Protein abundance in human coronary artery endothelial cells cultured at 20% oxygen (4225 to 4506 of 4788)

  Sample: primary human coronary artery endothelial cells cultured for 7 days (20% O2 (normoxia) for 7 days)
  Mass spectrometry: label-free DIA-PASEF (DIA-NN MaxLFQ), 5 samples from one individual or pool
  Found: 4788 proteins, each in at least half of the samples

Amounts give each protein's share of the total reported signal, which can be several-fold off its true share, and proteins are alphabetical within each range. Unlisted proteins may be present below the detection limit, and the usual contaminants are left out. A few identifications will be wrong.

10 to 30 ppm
Symbol	Protein
AAR2	Protein AAR2 homolog
ABHD11	sn-1-specific diacylglycerol lipase ABHD11
ACSF2	Medium-chain acyl-CoA ligase ACSF2, mitochondrial
ADO	2-aminoethanethiol dioxygenase
AKR1C1	Aldo-keto reductase family 1 member C1
ARID1A	AT-rich interactive domain-containing protein 1A
ARMCX1	Armadillo repeat-containing X-linked protein 1
ARVCF	Splicing regulator ARVCF
ATF6	Cyclic AMP-dependent transcription factor ATF-6 alpha
ATG16L1	Autophagy-related protein 16-1
AVL9	Late secretory pathway protein AVL9 homolog
BLOC1S1	Biogenesis of lysosome-related organelles complex 1 subunit 1
BPHL	Serine hydrolase BPHL
C1QTNF3	Complement C1q tumor necrosis factor-related protein 3
CCDC127	Coiled-coil domain-containing protein 127
CDC16	Cell division cycle protein 16 homolog
CEP41	Centrosomal protein of 41 kDa
CLASP2	CLIP-associating protein 2
CNOT10	CCR4-NOT transcription complex subunit 10
CNOT4	CCR4-NOT transcription complex subunit 4
CNOT6L	CCR4-NOT transcription complex subunit 6-like
COG8	Conserved oligomeric Golgi complex subunit 8
COL1A1	Collagen alpha-1(I) chain
COL6A2	Collagen alpha-2(VI) chain
COMMD7	COMM domain-containing protein 7
COQ9	Ubiquinone biosynthesis protein COQ9, mitochondrial
CRBN	Protein cereblon
CSNK1E	Casein kinase I isoform epsilon
DCP1A	mRNA-decapping enzyme 1A
DENND6A	Protein DENND6A
DHPS	Deoxyhypusine synthase
DNAAF10	Dynein axonemal assembly factor 10
DNAJC16	DnaJ homolog subfamily C member 16
DPY30	Protein dpy-30 homolog
DTNBP1	Dysbindin
EEFSEC	Selenocysteine-specific elongation factor
EFR3A	Protein EFR3 homolog A
EHMT1	Histone-lysine N-methyltransferase EHMT1
ERCC4	DNA repair endonuclease XPF
EXTL3	Exostosin-like 3
F8A1	40-kDa huntingtin-associated protein
FADS3	Fatty acid desaturase 3
FAM20B	Glycosaminoglycan xylosylkinase
FARP1	FERM, ARHGEF and pleckstrin domain-containing protein 1
FCF1	rRNA-processing protein FCF1 homolog
FCHSD1	F-BAR and double SH3 domains protein 1
FECH	Ferrochelatase, mitochondrial
FEZ2	Fasciculation and elongation protein zeta-2
FGD4	FYVE, RhoGEF and PH domain-containing protein 4
FNBP4	Formin-binding protein 4
GALNT4	Polypeptide N-acetylgalactosaminyltransferase 4
GBA2	Non-lysosomal glucosylceramidase
GLA	Alpha-galactosidase A
GOLM1	Golgi membrane protein 1
GPALPP1	GPALPP motifs-containing protein 1
GTF3C1	General transcription factor 3C polypeptide 1
HEATR5A	HEAT repeat-containing protein 5A
HEATR5B	HEAT repeat-containing protein 5B
HTT	Huntingtin
INTS14	Integrator complex subunit 14
JAG1	Protein jagged-1
KIAA1671	Uncharacterized protein KIAA1671
KIF3B	Kinesin-like protein KIF3B
KIFAP3	Kinesin-associated protein 3
KLHL9	Kelch-like protein 9
KRI1	Protein KRI1 homolog
KTI12	Protein KTI12 homolog
LGALS8	Galectin-8
MAN1A1	Mannosyl-oligosaccharide 1,2-alpha-mannosidase IA
MAN1B1	Endoplasmic reticulum mannosyl-oligosaccharide 1,2-alpha-mannosidase
MAST4	Microtubule-associated serine/threonine-protein kinase 4
MBD2	Methyl-CpG-binding domain protein 2
MDN1	Midasin
MED17	Mediator of RNA polymerase II transcription subunit 17
MEF2D	Myocyte-specific enhancer factor 2D
MEPCE	7SK snRNA methylphosphate capping enzyme
METAP2	Methionine aminopeptidase 2
METTL13	eEF1A lysine and N-terminal methyltransferase
MMAA	Methylmalonic aciduria type A protein, mitochondrial
MOCS3	Adenylyltransferase and sulfurtransferase MOCS3
MOSPD2	Motile sperm domain-containing protein 2
MRTFB	Myocardin-related transcription factor B
MSI2	RNA-binding protein Musashi homolog 2
MTPAP	Poly(A) RNA polymerase, mitochondrial
MYO10	Unconventional myosin-X
MYO18A	Unconventional myosin-XVIIIa
NARS2	Asparaginyl-tRNA synthetase
NAT1	Arylamine N-acetyltransferase 1
NBEAL2	Neurobeachin-like protein 2
NFKBIB	NF-kappa-B inhibitor beta
NOL4L	Nucleolar protein 4-like
ORC2	Origin recognition complex subunit 2
OTUD4	OTU domain-containing protein 4
PATL1	Protein PAT1 homolog 1
PBK	Lymphokine-activated killer T-cell-originated protein kinase
PBRM1	Protein polybromo-1
PEAR1	Platelet endothelial aggregation receptor 1
PHC2	Polyhomeotic-like protein 2
PHIP	PH-interacting protein
PHLDB2	Pleckstrin homology-like domain family B member 2
PLD2	Phospholipase D2
PLGRKT	Plasminogen receptor (KT)
POLR2I	DNA-directed RNA polymerase II subunit RPB9
POP5	Ribonuclease P/MRP protein subunit POP5
PPP6R1	Serine/threonine-protein phosphatase 6 regulatory subunit 1
PPP6R2	Serine/threonine-protein phosphatase 6 regulatory subunit 2
PSMG3	Proteasome assembly chaperone 3
RAB24	Ras-related protein Rab-24
RAB43	Ras-related protein Rab-43
RABL3	Rab-like protein 3
RBBP5	Retinoblastoma-binding protein 5
RBM19	Probable RNA-binding protein 19
RBM7	RNA-binding protein 7
RBMXL1	RNA binding motif protein, X-linked-like-1
RBPMS	RNA-binding protein with multiple splicing
RING1	E3 ubiquitin-protein ligase RING1
RMND5A	E3 ubiquitin-protein transferase RMND5A
RNASEH2A	Ribonuclease H2 subunit A
RNF25	E3 ubiquitin-protein ligase RNF25
SAMD4B	Protein Smaug homolog 2
SDHAF2	Succinate dehydrogenase assembly factor 2, mitochondrial
SEC14L1	SEC14-like protein 1
SESTD1	SEC14 domain and spectrin repeat-containing protein 1
SGPL1	Sphingosine-1-phosphate lyase 1
SGTB	Small glutamine-rich tetratricopeptide repeat-containing protein beta
SH3RF1	E3 ubiquitin-protein ligase SH3RF1
SHKBP1	SH3KBP1-binding protein 1
SIRT5	NAD-dependent protein deacylase sirtuin-5, mitochondrial
SLC11A2	Natural resistance-associated macrophage protein 2
SLC12A6/SLC12A4	Solute carrier family 12 member 6
SLC25A19	Mitochondrial thiamine pyrophosphate carrier
SLC33A1	Acetyl-coenzyme A transporter 1
SMARCAD1	SWI/SNF-related matrix-associated actin-dependent regulator of chromatin subfamily A containing DEAD/H box 1
SMG8	Nonsense-mediated mRNA decay factor SMG8
SNUPN	Snurportin-1
SNX4	Sorting nexin-4
SNX8	Sorting nexin-8
SRA1	Steroid receptor RNA activator 1
SRR	Serine racemase
ST3GAL6	Type 2 lactosamine alpha-2,3-sialyltransferase
STX3	Syntaxin-3
SYNJ1	Synaptojanin-1
TAOK1	Serine/threonine-protein kinase TAO1
TAP1	Antigen peptide transporter 1
THOC5	THO complex subunit 5
TJAP1	Tight junction-associated protein 1
TMEM259	Membralin
TOX4	TOX high mobility group box family member 4
TRAF2	TNF receptor-associated factor 2
TRAPPC2/TRAPPC2B	Trafficking protein particle complex subunit 2
TRIM3	Tripartite motif-containing protein 3
TRMT1L	tRNA (guanine(27)-N(2))-dimethyltransferase
TRPM4	Transient receptor potential cation channel subfamily M member 4
TTC7B	Tetratricopeptide repeat protein 7B
UBE2J1	Ubiquitin-conjugating enzyme E2 J1
URB1	Nucleolar pre-ribosomal-associated protein 1
USP11	Ubiquitin carboxyl-terminal hydrolase 11
UTP25	U3 small nucleolar RNA-associated protein 25 homolog
UXT	Protein UXT
VPS13A	Intermembrane lipid transfer protein VPS13A
VPS41	Vacuolar protein sorting-associated protein 41 homolog
VPS8	Vacuolar protein sorting-associated protein 8 homolog
WARS2	Tryptophan--tRNA ligase, mitochondrial
WASH3P/WASH2P	Putative WAS protein family homolog 3
WDR45B	WD repeat domain phosphoinositide-interacting protein 3
ZC3H7A	Zinc finger CCCH domain-containing protein 7A
ZMYND8	MYND-type zinc finger-containing chromatin reader ZMYND8
ZNF22	Zinc finger protein 22
ZSWIM8	Zinc finger SWIM domain-containing protein 8

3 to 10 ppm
Gene	Protein name
AFG2B	ATPase family gene 2 protein homolog B
AKT3	RAC-gamma serine/threonine-protein kinase
ARAF	Serine/threonine-protein kinase A-Raf
ARHGAP21	Rho GTPase-activating protein 21
ASPSCR1	Tether containing UBX domain for GLUT4
ATP6V0A2	V-type proton ATPase 116 kDa subunit a 2
ATP8B1	Phospholipid-transporting ATPase IC
ATPAF2	ATP synthase mitochondrial F1 complex assembly factor 2
BCAR3	Breast cancer anti-estrogen resistance protein 3
BOD1L1	Biorientation of chromosomes in cell division protein 1-like 1
BTBD1	BTB/POZ domain-containing protein 1
CC2D1B	Coiled-coil and C2 domain-containing protein 1B
CDC40	Pre-mRNA-processing factor 17
CMTR1	Cap-specific mRNA (nucleoside-2'-O-)-methyltransferase 1
COG6	Conserved oligomeric Golgi complex subunit 6
CPTP	Ceramide-1-phosphate transfer protein
CTSS	Cathepsin S
CTU2	Cytoplasmic tRNA 2-thiolation protein 2
CXADR	Coxsackievirus and adenovirus receptor
DAAM1	Disheveled-associated activator of morphogenesis 1
DCUN1D3	DCN1-like protein 3
DDX28	Probable ATP-dependent RNA helicase DDX28
DDX31	ATP-dependent DNA helicase DDX31
DDX51	ATP-dependent RNA helicase DDX51
DHRSX	Polyprenol dehydrogenase
DHX37	Probable ATP-dependent RNA helicase DHX37
DUS3L	tRNA-dihydrouridine(47) synthase [NAD(P)(+)]-like
EPB41	Protein 4.1
FAM89B	Leucine repeat adapter protein 25
FASTKD2	FAST kinase domain-containing protein 2, mitochondrial
FDFT1	Squalene synthase
FDX2	Ferredoxin-2, mitochondrial
FXN	Frataxin, mitochondrial
GCAT	2-amino-3-ketobutyrate coenzyme A ligase, mitochondrial
GGPS1	Geranylgeranyl pyrophosphate synthase
GLMP	Glycosylated lysosomal membrane protein
GPN3	GPN-loop GTPase 3
GPR180	Integral membrane protein GPR180
GPR89A/GPR89B	Golgi pH regulator A
GRK2	Beta-adrenergic receptor kinase 1
HMGA2	High mobility group protein HMGI-C
HPSE	Heparanase
IFRD2	Interferon-related developmental regulator 2
IFT20	Intraflagellar transport protein 20 homolog
INTS3	Integrator complex subunit 3
INTS9	Integrator complex subunit 9
IRAK4	Interleukin-1 receptor-associated kinase 4
ITPRIP	Inositol 1,4,5-trisphosphate receptor-interacting protein
KATNAL1	Katanin p60 ATPase-containing subunit A-like 1
KIDINS220	Kinase D-interacting substrate of 220 kDa
LCLAT1	Lysocardiolipin acyltransferase 1
LDLR	Low-density lipoprotein receptor
LEO1	RNA polymerase-associated protein LEO1
LRCH1	Leucine-rich repeat and calponin homology domain-containing protein 1
LRCH4	Leucine-rich repeat and calponin homology domain-containing protein 4
LTBP3	Latent-transforming growth factor beta-binding protein 3
MALSU1	Mitochondrial assembly of ribosomal large subunit protein 1
MAN2B2	Epididymis-specific alpha-mannosidase
MARK2	Serine/threonine-protein kinase MARK2
MAX	Protein max
MB21D2	Nucleotidyltransferase MB21D2
MET	Hepatocyte growth factor receptor
MIF4GD	MIF4G domain-containing protein
MPP1	55 kDa erythrocyte membrane protein
MRPL33	Large ribosomal subunit protein bL33m
MRPL34	Large ribosomal subunit protein bL34m
NCOR2	Nuclear receptor corepressor 2
NME7	Nucleoside diphosphate kinase homolog 7
NRBP2	Nuclear receptor-binding protein 2
NUDT1	Oxidized purine nucleoside triphosphate hydrolase
NUDT14	Uridine diphosphate glucose pyrophosphatase NUDT14
NVL	Nuclear valosin-containing protein-like
OXSM	3-oxoacyl-[acyl-carrier-protein] synthase, mitochondrial
P4HTM	Transmembrane prolyl 4-hydroxylase
PDCD2	Programmed cell death protein 2
PLPP3	Phospholipid phosphatase 3
POP4	Ribonuclease P protein subunit p29
PPIF	Peptidyl-prolyl cis-trans isomerase F, mitochondrial
PPP1R9B	Neurabin-2
PRKCH	Protein kinase C eta type
PTPRK	Receptor-type tyrosine-protein phosphatase kappa
RCOR1	REST corepressor 1
RIOK2	Serine/threonine-protein kinase RIO2
RPAP1	RNA polymerase II-associated protein 1
RSRC2	Arginine/serine-rich coiled-coil protein 2
SELENOI	Ethanolaminephosphotransferase 1
SH3TC1	SH3 domain and tetratricopeptide repeat-containing protein 1
SLC1A1	Excitatory amino acid transporter 3
SLC39A7	Zinc transporter SLC39A7
SMG1	Serine/threonine-protein kinase SMG1
SMG9	Nonsense-mediated mRNA decay factor SMG9
SMYD3	Histone-lysine N-methyltransferase SMYD3
SNX29	Sorting nexin-29
SSNA1	Microtubule nucleation factor SSNA1
TARS2	Threonine--tRNA ligase, mitochondrial
TERF2IP	Telomeric repeat-binding factor 2-interacting protein 1
TFDP1	Transcription factor Dp-1
TLE3	Transducin-like enhancer protein 3
TMEM87A	Transmembrane protein 87A
TSC22D1	TSC22 domain family protein 1
TSC22D2	TSC22 domain family protein 2
UBA7	Ubiquitin-like modifier-activating enzyme 7
UBE2F	NEDD8-conjugating enzyme UBE2F
UQCC1	Ubiquinol-cytochrome c reductase complex assembly factor 1
VEPH1	Ventricular zone-expressed PH domain-containing protein homolog 1
VEZT	Vezatin
WAPL	Wings apart-like protein homolog
WWP2	NEDD4-like E3 ubiquitin-protein ligase WWP2
XIAP	E3 ubiquitin-protein ligase XIAP
XPO6	Exportin-6
YPEL5	Protein yippee-like 5
YTHDF1	YTH domain-containing family protein 1
ZFP36L1	mRNA decay activator protein ZFP36L1